**inaD (Inactivation-no-after-potential D protein) in Drosophila melanogaster**

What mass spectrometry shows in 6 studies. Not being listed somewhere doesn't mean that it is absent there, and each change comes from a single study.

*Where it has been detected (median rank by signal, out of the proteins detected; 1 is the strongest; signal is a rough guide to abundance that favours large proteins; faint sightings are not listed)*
  head — no. 140 of 5300 (3 studies, 120 to 160)
  whole body — no. 1700 of 2500 (2 studies, 1200 to 2100)

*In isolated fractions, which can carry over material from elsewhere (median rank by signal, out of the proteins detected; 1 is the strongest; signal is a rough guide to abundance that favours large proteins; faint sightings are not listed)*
  brain, mitochondria — no. 320 of 2000 (1 study)